Transcription elongation factor (TCEA1), Gallus gallus

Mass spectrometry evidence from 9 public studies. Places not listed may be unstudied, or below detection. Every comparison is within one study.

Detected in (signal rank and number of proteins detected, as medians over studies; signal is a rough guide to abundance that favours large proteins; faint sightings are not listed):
• bursa of Fabricius (Gallus gallus with Reticuloendotheliosis virus)  rank 360 of 5600 (1 study)
• DT40 cells  rank 500 of 5100 (2 studies, 270 to 720)
• chondrogenic micromass culture  rank 920 of 5900 (1 study)
• midbrain  rank 1300 of 5800 (1 study)
• embryonic fibroblasts  rank 1200 of 2300 (1 study)
• brain  rank 2800 of 6300 (1 study)
• liver  rank 2900 of 5300 (1 study)

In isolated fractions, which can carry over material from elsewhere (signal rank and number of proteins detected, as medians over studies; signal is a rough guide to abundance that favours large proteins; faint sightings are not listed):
• DT40 cells, chromatin  rank 290 of 4200 (1 study)

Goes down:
• day 15 vs day 1 of chondrogenic culture, in chondrogenic micromass cultures from chicken embryonic limb bud chondroprogenitor cells: 1.8x (n=3)

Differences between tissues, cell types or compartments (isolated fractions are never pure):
• migrasomes (collagen) vs cell body, in Gallus gallus embryo cells: 1.8x lower (n=3)
• migrasomes (trypsin) vs cell body, in Gallus gallus embryo cells: 1.8x lower (n=2)